Danio rerio rpl34 – Large ribosomal subunit protein eL34

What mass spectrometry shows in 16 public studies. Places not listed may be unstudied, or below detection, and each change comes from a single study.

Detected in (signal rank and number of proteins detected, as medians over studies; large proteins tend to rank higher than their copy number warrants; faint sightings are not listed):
liver | no. 41 of 5200 (1 study)
larval trunk | no. 110 of 5700 (1 study)
embryo | no. 170 of 2700 (4 studies, 90 to 630)
endothelial cells | no. 230 of 2000 (1 study)
PAC2 cells | no. 530 of 6400 (1 study)
brain | no. 300 of 800 (1 study)
ventricle | no. 850 of 5000 (1 study)
heart atrium | no. 360 of 830 (1 study)
atrium | no. 1100 of 5300 (1 study)
larva | no. 660 of 1300 (3 studies, 62 to 900)
sperm | no. 1400 of 4700 (1 study)

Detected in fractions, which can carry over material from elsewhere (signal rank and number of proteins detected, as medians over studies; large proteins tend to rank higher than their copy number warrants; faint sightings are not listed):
lens, cortex | no. 220 of 1600 (1 study)

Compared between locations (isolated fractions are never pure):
lens nucleus vs lens cortex — lens of adult wild-type AB zebrafish — 2.8x lower (n=3)